# DNMBP (Dynamin-binding protein) in Homo sapiens [Q6XZF7] (entries 1 to 246 of 493)

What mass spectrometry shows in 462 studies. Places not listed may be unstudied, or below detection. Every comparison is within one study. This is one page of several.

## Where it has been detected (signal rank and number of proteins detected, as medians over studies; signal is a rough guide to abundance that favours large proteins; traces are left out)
- placenta barrier model; rank 180 of 7000 (1 study)
- LM2 cells; rank 260 of 7400 (1 study)
- MDA-MB-231-LM2 cells; rank 390 of 5600 (1 study)
- MFM223 and MDA-MB-231 cells; rank 530 of 6900 (1 study)
- pancreatic duct-like organoids; rank 420 of 3900 (1 study)
- GSC456 glioblastoma stem cells; rank 790 of 7000 (1 study)
- hTERT RPE-1 cells; rank 860 of 7100 (3 studies, 560 to 2200)
- D283 Med cells; rank 1100 of 9600 (1 study)
- mesangial cells; rank 980 of 6800 (1 study)
- NALM-6 cells; rank 1100 of 8100 (1 study)
- HFFF2 cells; rank 1000 of 6700 (1 study)
- lung microvascular endothelial cells; rank 860 of 4600 (1 study)
- CD8+ CAR-T cells; rank 1000 of 6400 (1 study)
- HFFF-TERT fibroblasts (Homo sapiens with human cytomegalovirus); rank 1000 of 5800 (1 study)
- CHP-212 cells; rank 590 of 1900 (1 study)
- RCC4 cells; rank 1100 of 6300 (1 study)
- T2 cells; rank 980 of 4700 (1 study)
- fibroblasts; rank 1200 of 7300 (3 studies, 940 to 4500)
- HFE145 cells; rank 740 of 2400 (1 study)
- fibroblasts (Homo sapiens with Murine respirovirus); rank 1300 of 7300 (1 study)
- menstrual blood-derived mesenchymal stem cells; rank 570 of 1300 (1 study)
- BJ-5ta cells; rank 1300 of 6400 (1 study)
- 1321N1 cells; rank 1900 of 11000 (1 study)
- HCCLM3 cells; rank 1400 of 5800 (1 study)
- skeletal muscle fibers; rank 990 of 2800 (2 studies, 620 to 1400)
- OCI-Ly1 cells; rank 1700 of 7900 (1 study)
- UM-UC-3 cells; rank 1200 of 4100 (2 studies)
- DKFZ-BT40 cells; rank 1500 of 5600 (1 study)
- RPE1 cells; rank 1200 of 3800 (4 studies, 1000 to 2400)
- HFFF-TERT fibroblasts (Homo sapiens with Vaccinia virus); rank 1700 of 6900 (2 studies, 1600 to 1700)
- HFFF2 cells (Homo sapiens with Human betaherpesvirus 5); rank 1600 of 6800 (1 study)
- lentoid bodies; rank 1900 of 8700 (1 study)
- foreskin fibroblasts; rank 1700 of 7200 (1 study)
- HFFF-TERT fibroblasts; rank 1700 of 6900 (2 studies, 1600 to 1700)
- T24 cells; rank 1800 of 7700 (2 studies, 680 to 2900)
- SW1990 cells; rank 1700 of 7000 (1 study)
- Burkitt lymphoma tumor; rank 1400 of 4900 (1 study)
- MDA-MB-231 cells; rank 1400 of 4800 (32 studies, middle half 980 to 1900)
- BT-549 cells; rank 1700 of 7000 (3 studies, 1600 to 2200)
- OVCAR-8 cells; rank 1700 of 6300 (2 studies, 1100 to 2300)
- aortic smooth muscle cells; rank 1500 of 5300 (1 study)
- colon submucosa/wall; rank 1200 of 3000 (1 study)
- HFFF-TERT fibroblasts (Homo sapiens with Human betaherpesvirus 5); rank 1800 of 7000 (2 studies, 1300 to 2300)
- 1BR3-hTERT cells; rank 1900 of 7400 (1 study)
- DKFZ-BT66 cells; rank 1600 of 5700 (1 study)
- kidney tubular epithelial cells; rank 2100 of 9200 (1 study)
- liver sinusoidal endothelial cells; rank 1800 of 6800 (1 study)
- ovarian clear cell carcinoma cells; rank 1800 of 6100 (1 study)
- MRC-5 cells (Homo sapiens with Simian adenovirus Y25 with Severe acute respiratory syndrome coronavirus 2); rank 1700 of 5900 (1 study)
- EA.hy926 cells; rank 2000 of 7900 (2 studies, 1400 to 2700)
- SD-1 cells; rank 1700 of 5700 (1 study)
- endothelial colony forming cells; rank 2100 of 8300 (1 study)
- A1847 cells; rank 1600 of 4400 (1 study)
- BJ fibroblasts; rank 1200 of 2500 (1 study)
- A549 cells (Homo sapiens with Simian adenovirus Y25 with Severe acute respiratory syndrome coronavirus 2); rank 1900 of 6400 (1 study)
- MCF7 cells; rank 1900 of 6700 (8 studies, middle half 1700 to 2500)
- TIG-3 cells; rank 2000 of 6700 (1 study)
- NCI-H1568 cells; rank 2000 of 7200 (1 study)
- dermal microvascular endothelial cells; rank 2000 of 6700 (2 studies, 860 to 3100)
- LS1034 cells; rank 2200 of 7900 (1 study)
- H1299 cells; rank 2100 of 7300 (3 studies, 2100 to 2900)
- low-grade serous ovarian cancer cells; rank 1400 of 3400 (1 study)
- fibroblasts (Homo sapiens with Human betaherpesvirus 5); rank 2100 of 6900 (1 study)
- triple-negative breast cancer cells; rank 1200 of 2300 (1 study)
- PSN1 cells; rank 2400 of 8900 (1 study)
- KURAMOCHI cells; rank 1800 of 5100 (1 study)
- cancer-associated fibroblasts; rank 2100 of 6700 (2 studies, 1500 to 2700)
- SNU-C5 cells (Homo sapiens with Escherichia coli); rank 2400 of 9100 (1 study)
- MD55A3 cells; rank 2300 of 7700 (1 study)
- U-87 MG cells; rank 2300 of 7900 (2 studies, 2100 to 2400)
- Panc 10.05 cells; rank 1900 of 5500 (1 study)
- PEO1 cells; rank 2100 of 6300 (1 study)
- WPMY-1 cells; rank 1500 of 3100 (1 study)
- dermal lymphatic endothelial cells; rank 1800 of 4600 (1 study)
- mesenchymal stem cells; rank 2100 of 6300 (3 studies, 1100 to 3500)
- umbilical vein endothelial cells; rank 2000 of 5600 (4 studies, 1300 to 3100)
- pericytes; rank 2100 of 6500 (1 study)
- coronary artery smooth muscle cells; rank 1700 of 4000 (1 study)
- SNU-C5 cells; rank 2400 of 8000 (1 study)
- HFF-1 cells (Homo sapiens with Monkeypox virus); rank 1500 of 3000 (1 study)
- hESC-derived organoids; rank 2300 of 7200 (1 study)
- HFF-1 cells (Homo sapiens with Human betaherpesvirus 5); rank 1900 of 5100 (1 study)
- blood neutrophils; rank 1800 of 4500 (3 studies, 1600 to 3100)
- pericytes (Homo sapiens with Severe acute respiratory syndrome coronavirus 2); rank 2200 of 6500 (1 study)
- chronic lymphocytic leukemia cells; rank 1700 of 3800 (3 studies, 1000 to 2200)
- glioma stem cells; rank 2300 of 7000 (3 studies, 1700 to 2300)
- dental pulp stem cells; rank 1900 of 4400 (1 study)
- HCT116 cells; rank 2200 of 5900 (26 studies, middle half 1500 to 2500)
- BT-474 cells; rank 2100 of 5600 (3 studies, 2000 to 5500)
- femoral artery; rank 1700 of 3600 (1 study)
- pericytes (Homo sapiens with Human immunodeficiency virus 1 with Severe acute respiratory syndrome coronavirus 2); rank 2300 of 6500 (1 study)
- LS180 cells; rank 3000 of 11000 (1 study)
- cultured breast cell line; rank 2400 of 6900 (1 study)
- blood outgrowth endothelial cells; rank 2600 of 8300 (1 study)
- hepatic progenitor cells; rank 1700 of 3400 (1 study)
- A549-hACE2 cells (Homo sapiens with Severe acute respiratory syndrome coronavirus 2); rank 2400 of 6700 (1 study)
- U2OS cells; rank 2400 of 6700 (12 studies, middle half 2100 to 3200)
- SK-BR-3 cells; rank 2200 of 5600 (1 study)
- colon cancer cells; rank 2300 of 6100 (1 study)
- tumor pericytes; rank 2200 of 5600 (1 study)
- HFF-1 cells; rank 2100 of 5400 (3 studies, 1500 to 3300)
- myoblasts (Homo sapiens with Zika virus); rank 1700 of 3300 (1 study)
- synovial membrane; rank 2500 of 7000 (1 study)
- glioblastoma cells; rank 2800 of 8700 (2 studies, 2200 to 3400)
- A549-hACE2 cells; rank 2500 of 6700 (1 study)
- trophectoderm stem cells; rank 1700 of 3000 (1 study)
- SNU-423 cells; rank 2500 of 6600 (1 study)
- lung endothelial cells; rank 2800 of 8500 (1 study)
- HL-60 cells; rank 2300 of 5700 (1 study)
- OE33 cells; rank 2200 of 5500 (1 study)
- endothelial cells; rank 2000 of 4300 (1 study)
- myoblasts; rank 1800 of 3400 (1 study)
- ARPE-19 cells; rank 2800 of 8300 (1 study)
- HaCaT cells (Homo sapiens with Human alphaherpesvirus 1); rank 2300 of 5800 (1 study)
- HaCaT cells; rank 2800 of 8400 (3 studies, 2400 to 4000)
- MRC-5 cells; rank 2100 of 4700 (2 studies, 1900 to 2400)
- luminal progenitor cells; rank 2400 of 5800 (1 study)
- U251 cells; rank 2300 of 5400 (3 studies, 1100 to 3200)
- MIA PaCa-2 cells; rank 2400 of 6100 (8 studies, middle half 2200 to 3000)
- fibroblasts (Homo sapiens with human cytomegalovirus); rank 2600 of 6600 (1 study)
- SUM159PT cells; rank 2500 of 6000 (4 studies, 1500 to 3100)
- gingival fibroblasts (Homo sapiens with Human alphaherpesvirus 1); rank 2300 of 5200 (1 study)
- brain microvascular endothelial cells; rank 2200 of 4900 (5 studies, 1600 to 2500)
- bone marrow mesenchymal stem cells; rank 2700 of 7100 (1 study)
- kidney endothelial cells; rank 3000 of 8500 (1 study)
- glioblastoma stem cells; rank 1900 of 3400 (1 study)
- HT-29 cells; rank 2800 of 7500 (3 studies, 1900 to 4700)
- DU145 cells; rank 2600 of 6200 (2 studies, 2300 to 2800)
- embryoid bodies; rank 2800 of 7200 (1 study)
- HUVEC; rank 2600 of 6500 (5 studies, 1500 to 3200)
- SCC13 cells; rank 2200 of 4400 (1 study)
- intermediate monocytes; rank 2100 of 4100 (1 study)
- skin fibroblasts; rank 2200 of 4500 (5 studies, 2000 to 4500)
- SNU-387 cells; rank 2600 of 6300 (2 studies, 880 to 4400)
- liver endothelial cells; rank 3000 of 8400 (1 study)
- GP2d cells; rank 2600 of 6200 (1 study)
- A375R cells; rank 2500 of 5600 (1 study)
- brain endothelial cells; rank 3100 of 8500 (1 study)
- SCC61 cells; rank 1900 of 3300 (1 study)
- A375 cells; rank 2700 of 6200 (9 studies, middle half 2200 to 2800)
- H226 cells; rank 1900 of 3100 (1 study)
- right atrial appendage; rank 2100 of 3900 (1 study)
- BT40 cells; rank 2300 of 4600 (1 study)
- SK-MEL-147 cells; rank 3000 of 8000 (1 study)
- aortic endothelial cells; rank 3200 of 8600 (1 study)
- Ramos cells; rank 2800 of 6600 (3 studies, 2400 to 3300)
- A549-ACE2 cells (Homo sapiens with Severe acute respiratory syndrome coronavirus 2); rank 2700 of 6300 (1 study)
- soleus muscle; rank 2600 of 5800 (1 study)
- cancer cell lines; rank 2900 of 6900 (2 studies, 1500 to 4200)
- T47D cells; rank 2600 of 5600 (3 studies, 2600 to 3500)
- A549 cells (Homo sapiens with Influenza B virus); rank 2500 of 5300 (1 study)
- hepatic stellate cells; rank 2800 of 6400 (1 study)
- cholangiocytes; rank 3000 of 7500 (1 study)
- SCaBER cells; rank 2600 of 5400 (1 study)
- valve interstitial cells; rank 3000 of 7600 (1 study)
- KM12L4a cells; rank 2600 of 5600 (1 study)
- intestinal organoid monolayers (Homo sapiens with microbial community); rank 2800 of 6300 (1 study)
- Hs 578T cells; rank 2600 of 5600 (2 studies, 1300 to 3900)
- iPSC-derived endothelial cells; rank 2900 of 6700 (1 study)
- iPSC-derived myoblasts; rank 2700 of 5700 (1 study)
- cardiac endothelial cells; rank 3300 of 8400 (1 study)
- HT-1080 cells; rank 2500 of 5000 (5 studies, 1000 to 3000)
- LX-2 cells; rank 3100 of 7300 (2 studies, 2700 to 3400)
- RKO cells; rank 3000 of 7000 (5 studies, 690 to 4700)
- bladder cancer cell lines; rank 2500 of 4900 (1 study)
- A549 cells; rank 3000 of 6900 (19 studies, middle half 2700 to 3500)
- JeKo-1 cells; rank 2700 of 5500 (1 study)
- 143B cells; rank 2400 of 4500 (1 study)
- BLM cells; rank 3200 of 7700 (1 study)
- A549-ACE2 cells; rank 2900 of 6300 (1 study)
- coronary artery endothelial cells; rank 2600 of 4800 (2 studies, 2500 to 2600)
- 22Rv1 cells; rank 2700 of 5100 (3 studies, 2100 to 3000)
- Panc-1 cells; rank 3100 of 6600 (5 studies, 1300 to 3400)
- Kasumi-1 cells; rank 2600 of 4500 (2 studies, 1000 to 4100)
- GAMG cells; rank 3200 of 7000 (2 studies, 2700 to 3700)
- blastocyst; rank 2900 of 5800 (1 study)
- ECRF24 cells; rank 2200 of 3300 (1 study)
- HMC3 cells; rank 3500 of 8200 (1 study)
- OV81.2 cells; rank 3300 of 7200 (1 study)
- diffuse intrinsic pontine glioma cells; rank 2500 of 4100 (1 study)
- NCI-H2030 cells; rank 3000 of 5600 (2 studies, 2500 to 3400)
- iPSC-derived astrocytes (Homo sapiens with JC polyomavirus); rank 3400 of 7600 (1 study)
- cultured cancer cells; rank 3600 of 8300 (1 study)
- Tig120 fibroblasts; rank 2300 of 3500 (1 study)
- SaOS-2 cells; rank 3300 of 7000 (1 study)
- pancreatic cancer cells; rank 3400 of 7000 (2 studies, 2500 to 4200)
- ACHN cells; rank 2400 of 3400 (1 study)
- MDA-MB-468 cells; rank 3700 of 8200 (2 studies, 2200 to 5200)
- K029A cells; rank 3300 of 6600 (1 study)
- NT2-D1 cells; rank 2800 of 4800 (1 study)
- giant cell tumor of bone cells; rank 3400 of 7000 (1 study)
- osteosarcoma cells; rank 3400 of 7100 (1 study)
- COR-L24 cells; rank 3800 of 8500 (1 study)
- SU.86.86 cells; rank 3700 of 7900 (1 study)
- epidermis of skin equivalent; rank 2500 of 3700 (1 study)
- Huh7 cells; rank 3800 of 8500 (4 studies, 2200 to 4900)
- HPAC cells; rank 3300 of 6100 (1 study)
- bone marrow plasma cells; rank 3200 of 5900 (1 study)
- HMy2.C1R cells; rank 3700 of 7700 (1 study)
- peripheral blood mononuclear cells; rank 3300 of 6300 (3 studies, 1400 to 3600)
- A549 cells (Homo sapiens with Severe acute respiratory syndrome coronavirus 2); rank 3300 of 6000 (2 studies, 2700 to 3900)
- KGN cells; rank 2700 of 4100 (1 study)
- HEL92.1.7 cells; rank 3200 of 5800 (1 study)
- Caco-2 cells (Homo sapiens with Severe acute respiratory syndrome coronavirus 2); rank 3100 of 5200 (1 study)
- SIG-M5 cells; rank 3200 of 5800 (1 study)
- A549 cells (Homo sapiens with Influenza A virus); rank 4000 of 8600 (3 studies, 3100 to 4800)
- KBM-7 cells; rank 3700 of 7500 (1 study)
- mammary xenograft tumor (Homo sapiens with Mus musculus); rank 3900 of 8100 (1 study)
- cultured adipocytes; rank 3400 of 6000 (1 study)
- embryonic stem cells; rank 4100 of 9000 (3 studies, 4000 to 4500)
- osteoblasts; rank 3700 of 7100 (1 study)
- RS4;11 cells; rank 3400 of 5800 (1 study)
- VL-17A cells; rank 3500 of 6100 (1 study)
- bone marrow mesenchymal stromal cells; rank 3400 of 5800 (1 study)
- THP-1 macrophages; rank 3800 of 7100 (1 study)
- ES-2 cells; rank 3100 of 4800 (1 study)
- SK-N-SH cells (Homo sapiens with Severe acute respiratory syndrome coronavirus 2); rank 3100 of 4600 (1 study)
- MV4-11 cells; rank 3500 of 6000 (2 studies, 1100 to 5800)
- THP-1 macrophages (Homo sapiens with Vaccinia virus); rank 3800 of 7200 (1 study)
- AC16 cells (Homo sapiens with Severe acute respiratory syndrome coronavirus 2); rank 3000 of 4400 (1 study)
- neural stem cells; rank 4200 of 8400 (2 studies, 3000 to 5300)
- metastatic pancreatic ductal adenocarcinoma tumor; rank 3800 of 7000 (1 study)
- RC-K8 cells; rank 4000 of 7800 (1 study)
- NCI-H1975 cells; rank 4100 of 7900 (1 study)
- Hep3B2.1-7 cells; rank 3700 of 6600 (1 study)
- iPSC-derived astrocytes; rank 3800 of 6900 (3 studies, 3000 to 4700)
- ME-1 cells; rank 3500 of 5800 (1 study)
- SK-MEL-28 cells; rank 4800 of 11000 (1 study)
- MCF7 and T47D cells; rank 4000 of 7400 (1 study)
- TT cells; rank 4200 of 8100 (1 study)
- colorectal cancer organoids; rank 3800 of 6400 (1 study)
- HUVEC-CS cells; rank 3600 of 5900 (1 study)
- Jurkat cells; rank 4100 of 7500 (8 studies, middle half 2700 to 4900)
- PC-3 cells; rank 3900 of 7000 (4 studies, 1500 to 4100)
- SET-2 cells; rank 3600 of 5900 (1 study)
- MCF10A cells; rank 4000 of 7200 (3 studies, 1600 to 4800)
- iPSC-derived macrophages; rank 4500 of 9100 (1 study)
- keratinocytes; rank 3300 of 4900 (1 study)
- AsPC-1 cells; rank 3500 of 5300 (2 studies, 2700 to 4300)
- OECM-1 cells; rank 3900 of 6700 (1 study)
- H4 cells; rank 3400 of 5100 (1 study)
- ovarian tumor; rank 4100 of 7300 (1 study)
- A-498 cells; rank 4100 of 7400 (1 study)
- lymphoma cell lines; rank 4600 of 9100 (1 study)
- U-937 cells; rank 3900 of 6500 (2 studies, 3600 to 4200)
- PLB-985 cells; rank 3700 of 5900 (1 study)